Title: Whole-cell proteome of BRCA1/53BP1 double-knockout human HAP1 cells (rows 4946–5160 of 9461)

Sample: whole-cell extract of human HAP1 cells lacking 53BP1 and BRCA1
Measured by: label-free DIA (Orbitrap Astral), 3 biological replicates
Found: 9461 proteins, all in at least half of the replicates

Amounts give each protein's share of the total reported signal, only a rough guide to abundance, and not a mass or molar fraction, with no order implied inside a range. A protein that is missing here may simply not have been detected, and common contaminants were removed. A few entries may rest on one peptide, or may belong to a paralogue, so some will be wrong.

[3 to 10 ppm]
ABCC4 ATP-binding cassette sub-family C member 4
ABLIM1 Actin-binding LIM protein 1
ABR Active breakpoint cluster region-related protein
ACBD6 Acyl-CoA-binding domain-containing protein 6
ACOT8 Acyl-coenzyme A thioesterase 8
ACSF3 Malonate--CoA ligase ACSF3, mitochondrial
ACTR5 Actin-related protein 5
ADNP2 Activity-dependent neuroprotector homeobox protein 2
ALAS1 5-aminolevulinate synthase, non-specific, mitochondrial
ALG12 Dol-P-Man:Man(7)GlcNAc(2)-PP-Dol alpha-1,6-mannosyltransferase
ALG9 Alpha-1,2-mannosyltransferase ALG9
ANAPC10 Anaphase-promoting complex subunit 10
ANKMY2 Ankyrin repeat and MYND domain-containing protein 2
ANKRD29 Ankyrin repeat domain-containing protein 29
AP3M2 AP-3 complex subunit mu-2
ARHGEF11 Rho guanine nucleotide exchange factor 11
ARID1B AT-rich interactive domain-containing protein 1B
ARID3B AT-rich interactive domain-containing protein 3B
ARRB1 Beta-arrestin-1
ASB3 Ankyrin repeat and SOCS box protein 3
ASCC1 Activating signal cointegrator 1 complex subunit 1
ATF7IP Activating transcription factor 7-interacting protein 1
ATG16L1 Autophagy-related protein 16-1
ATP1A3 Sodium/potassium-transporting ATPase subunit alpha-3
B4GALT1 Beta-1,4-galactosyltransferase 1
BACC1 BPTF-associated chromatin complex component 1
BAG4 BAG family molecular chaperone regulator 4
BBX HMG box transcription factor BBX
BCL10 B-cell lymphoma/leukemia 10
BCL2L1 Bcl-2-like protein 1
BMI1/PCGF2 Polycomb complex protein BMI-1
BRAP BRCA1-associated protein
BRD1 Bromodomain-containing protein 1
BSDC1 BSD domain-containing protein 1
BTRC F-box/WD repeat-containing protein 1A
BUD13 BUD13 homolog
C1orf122 Uncharacterized protein C1orf122
CC2D1B Coiled-coil and C2 domain-containing protein 1B
CD99 CD99 antigen
CD99L2 CD99 antigen-like protein 2
CDAN1 Codanin-1
CDC42BPA Serine/threonine-protein kinase MRCK alpha
CDK13 Cyclin-dependent kinase 13
CENPQ Centromere protein Q
CEP170B Centrosomal protein of 170 kDa protein B
CFAP36 Cilia- and flagella-associated protein 36
CHD3/CHD5 Chromodomain-helicase-DNA-binding protein 3
CHRAC1 Chromatin accessibility complex protein 1
CIBAR1 CBY1-interacting BAR domain-containing protein 1
CIP2A Protein CIP2A
CLCN7 H(+)/Cl(-) exchange transporter 7
CLK3 Dual specificity protein kinase CLK3
CMTM4 CKLF-like MARVEL transmembrane domain-containing protein 4
COG3 Conserved oligomeric Golgi complex subunit 3
CPNE2 Copine-2
CRLF3 Cytokine receptor-like factor 3
CROCC Rootletin
CSNK1D Casein kinase I isoform delta
CYBC1 Cytochrome b-245 chaperone 1
DCP2 m7GpppN-mRNA hydrolase
DERL2/DERL3 Derlin-2
DHX40 Probable ATP-dependent RNA helicase DHX40
DIP2C Disco-interacting protein 2 homolog C
DMAC2 Distal membrane-arm assembly complex protein 2
DMAC2L ATP synthase subunit s, mitochondrial
DMAP1 DNA methyltransferase 1-associated protein 1
DNAJC10 DnaJ homolog subfamily C member 10
DNAJC17 DnaJ homolog subfamily C member 17
DNAJC21 DnaJ homolog subfamily C member 21
E2F3 Transcription factor E2F3
E2F4 Transcription factor E2F4
EHBP1/EHBP1L1 EH domain-binding protein 1
ELP6 Elongator complex protein 6
EML3 Echinoderm microtubule-associated protein-like 3
EP300 Histone acetyltransferase p300
EPN3 Epsin-3
ERF ETS domain-containing transcription factor ERF
ERLEC1 Endoplasmic reticulum lectin 1
ESCO2 N-acetyltransferase ESCO2
ESS2 Splicing factor ESS-2 homolog
EXOC8 Exocyst complex component 8
FAM136A Protein FAM136A
FBXO9 F-box only protein 9
FCF1 rRNA-processing protein FCF1 homolog
GBE1 1,4-alpha-glucan-branching enzyme
GOLGA1 Golgin subfamily A member 1
GTF2H3 General transcription factor IIH subunit 3
HAUS1 HAUS augmin-like complex subunit 1
HCFC2 Host cell factor 2
HEATR5B HEAT repeat-containing protein 5B
HERC5 E3 ISG15--protein ligase HERC5
HGFAC Hepatocyte growth factor activator serine protease
HIRA Protein HIRA
HPSE Heparanase
ICMT Protein-S-isoprenylcysteine O-methyltransferase
ID1 DNA-binding protein inhibitor ID-1
IMPA2 Inositol monophosphatase 2
INO80 Chromatin-remodeling ATPase INO80
INTS12 Integrator complex subunit 12
INVS Inversin
KANSL3 KAT8 regulatory NSL complex subunit 3
KCTD12 BTB/POZ domain-containing protein KCTD12
KIFAP3 Kinesin-associated protein 3
LAMB2 Laminin subunit beta-2
LIMCH1 LIM and calponin homology domains-containing protein 1
LRRC49 Leucine-rich repeat-containing protein 49
LRRC8E Volume-regulated anion channel subunit LRRC8E
MALSU1 Mitochondrial assembly of ribosomal large subunit protein 1
MAN1A1 Mannosyl-oligosaccharide 1,2-alpha-mannosidase IA
MAN1B1 Endoplasmic reticulum mannosyl-oligosaccharide 1,2-alpha-mannosidase
MAP1A Microtubule-associated protein 1A
MAP3K20 Mitogen-activated protein kinase kinase kinase 20
MED12 Mediator of RNA polymerase II transcription subunit 12
MEN1 Menin
MICAL1 [F-actin]-monooxygenase MICAL1
MIEF1 Mitochondrial dynamics protein MIEF1
MINDY3 Ubiquitin carboxyl-terminal hydrolase MINDY-3
MLST8 Target of rapamycin complex subunit LST8
MOB2 MOB kinase activator 2
MOCS3 Adenylyltransferase and sulfurtransferase MOCS3
MOSPD2 Motile sperm domain-containing protein 2
MVB12A Multivesicular body subunit 12A
MYO1D Unconventional myosin-Id
N4BP1 NEDD4-binding protein 1
NACAD NAC-alpha domain-containing protein 1
NAGA Alpha-N-acetylgalactosaminidase
NAT14 Probable N-acetyltransferase 14
NAT8L N-acetylaspartate synthetase
NEK7/NEK6 Serine/threonine-protein kinase Nek7
NEXN Nexilin
NF2 Merlin
NISCH Nischarin
NOVA1 RNA-binding protein Nova-1
NRGN Neurogranin
NSMCE4A Non-structural maintenance of chromosomes element 4 homolog A
OPA3 Optic atrophy 3 protein
OXSM 3-oxoacyl-[acyl-carrier-protein] synthase, mitochondrial
PAXIP1 PAX-interacting protein 1
PCNT Pericentrin
PDCD7 Programmed cell death protein 7
PDK1 [Pyruvate dehydrogenase (acetyl-transferring)] kinase isozyme 1, mitochondrial
PDPR Pyruvate dehydrogenase phosphatase regulatory subunit, mitochondrial
PEX3 Peroxisomal biogenesis factor 3
PIEZO1 Piezo-type mechanosensitive ion channel component 1
PIKFYVE 1-phosphatidylinositol 3-phosphate 5-kinase
PIP4K2B/PIP4K2A Phosphatidylinositol 5-phosphate 4-kinase type-2 beta
PISD Phosphatidylserine decarboxylase proenzyme, mitochondrial
PLIN2 Perilipin-2
PPCDC Phosphopantothenoylcysteine decarboxylase
PPP1R12B Protein phosphatase 1 regulatory subunit 12B
PSEN1/PSEN2 Presenilin-1
PTEN Phosphatidylinositol 3,4,5-trisphosphate 3-phosphatase and dual-specificity protein phosphatase PTEN
PTGR2 Prostaglandin reductase 2
PUS3 tRNA pseudouridine(38/39) synthase
QPRT Nicotinate-nucleotide pyrophosphorylase [carboxylating]
RAB29/RAB38/RAB32 Ras-related protein Rab-7L1
RAP2C Ras-related protein Rap-2c
RAPGEF6/RAPGEF2 Rap guanine nucleotide exchange factor 6
RBBP9 Serine hydrolase RBBP9
RGPD5 RANBP2-like and GRIP domain-containing protein 5/6
RICTOR Rapamycin-insensitive companion of mTOR
RIPK2 Receptor-interacting serine/threonine-protein kinase 2
RNF138 E3 ubiquitin-protein ligase RNF138
ROBO1 Roundabout homolog 1
RPP25L Ribonuclease P protein subunit p25-like protein
RPS27A Ubiquitin-ribosomal protein eS31 fusion protein
SDR39U1 Epimerase family protein SDR39U1
SECISBP2L Selenocysteine insertion sequence-binding protein 2-like
SENP6 Sentrin-specific protease 6
SEPTIN5 Septin-5
SETMAR Histone-lysine N-methyltransferase SETMAR
SETX Probable helicase senataxin
SGTB Small glutamine-rich tetratricopeptide repeat-containing protein beta
SHC1 SHC-transforming protein 1
SLC12A9 Solute carrier family 12 member 9
SLC25A17 Peroxisomal membrane protein PMP34
SLC25A25 Mitochondrial adenyl nucleotide antiporter SLC25A25
SLC39A1 Zinc transporter ZIP1
SLC6A8 Sodium- and chloride-dependent creatine transporter 1
SNX24 Sorting nexin-24
SPIN4 Spindlin-4
STIL SCL-interrupting locus protein
STX2 Syntaxin-2
TBC1D10B TBC1 domain family member 10B
TEAD1/TEAD3/TEAD4/… Transcriptional enhancer factor TEF-1
TEFM Transcription elongation factor, mitochondrial
TENM3 Teneurin-3
TEX2 Testis-expressed protein 2
TFE3 Transcription factor E3
TIMM22 Mitochondrial import inner membrane translocase subunit Tim22
TINF2 TERF1-interacting nuclear factor 2
TMED8 Protein TMED8
TMEM179B Transmembrane protein 179B
TMEM230 Transmembrane protein 230
TPPP Tubulin polymerization-promoting protein
TRAPPC6B Trafficking protein particle complex subunit 6B
TRIM2 Tripartite motif-containing protein 2
TRIM32 E3 ubiquitin-protein ligase TRIM32
TRPC4/TRPC5 Short transient receptor potential channel 4
TSSC4 U5 small nuclear ribonucleoprotein TSSC4
TUSC1 Tumor suppressor candidate gene 1 protein
ULK3 Serine/threonine-protein kinase ULK3
USP25 Ubiquitin carboxyl-terminal hydrolase 25
WDR6 tRNA (34-2'-O)-methyltransferase regulator WDR6
WIPI2 WD repeat domain phosphoinositide-interacting protein 2
XPC DNA repair protein complementing XP-C cells
XRCC4 DNA repair protein XRCC4
YEATS2 YEATS domain-containing protein 2
YRDC Threonylcarbamoyl-AMP synthase
ZC3H7B Zinc finger CCCH domain-containing protein 7B
ZFAND5 AN1-type zinc finger protein 5
ZGPAT Zinc finger CCCH-type with G patch domain-containing protein
ZNF292 Zinc finger protein 292
ZNF384 Zinc finger protein 384
ZNF592 Zinc finger protein 592